## Metabolites identified in jejunum of wild-type C57BL/6N mice

Jejunum was dissected from adult wild-type littermates in a study of mice lacking BAAT, the liver enzyme that conjugates bile acids to glycine or taurine. Metabolites were identified by matching positive-mode LC-MS/MS fragment spectra against spectral libraries.

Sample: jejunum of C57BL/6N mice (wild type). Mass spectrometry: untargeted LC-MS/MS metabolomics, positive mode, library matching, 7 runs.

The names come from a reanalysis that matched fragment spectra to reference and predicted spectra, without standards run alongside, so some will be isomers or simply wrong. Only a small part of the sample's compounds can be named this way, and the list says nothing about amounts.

| name | runs identified in |
| --- | --- |
| N6-Succinyladenosine | 7/7 |
| Pantothenic acid | 7/7 |
| Riboflavin | 7/7 |
| Spermidine | 7/7 |
| Tryptophan | 7/7 |
| Kynurenine | 6/7 |
| Glu-Tyr | 5/7 |
| Glycocholic acid | 4/7 |
| Cholic acid | 3/7 |
| N-Formylkynurenine | 3/7 |
| Asp-Phe | 2/7 |
| Glycyl-phenylalanine | 2/7 |
| Thr-Phe | 2/7 |
| Val-Pro-Pro | 2/7 |

Kynurenine and N-formylkynurenine, the first products of tryptophan breakdown, were matched together with tryptophan. Spermidine, a polyamine abundant in rapidly renewing intestinal epithelium, was found in every sample.